Plasmodium falciparum PF3D7_0522400 – Chorein N-terminal domain-containing protein

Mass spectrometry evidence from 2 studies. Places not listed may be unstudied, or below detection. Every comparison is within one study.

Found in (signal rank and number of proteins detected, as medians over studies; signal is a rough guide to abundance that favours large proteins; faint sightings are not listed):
gametocytes: #830 of 4300 (1 study)
cultured cells: #2500 of 4100 (1 study)

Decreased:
GID2 knockout vs wild type — Plasmodium falciparum parasites in cultured human red blood cells, whole cell lysate — 1.7× (n=5)

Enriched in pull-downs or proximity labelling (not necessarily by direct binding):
PhIL1-BirA-GFP with biotin vs wild-type 3D7 with biotin — streptavidin pull-downs from Plasmodium falciparum PfPhIL1-BirA-GFP blood-stage parasites vs streptavidin pull-downs from Plasmodium falciparum 3D7 blood-stage parasites — 3× (n=2)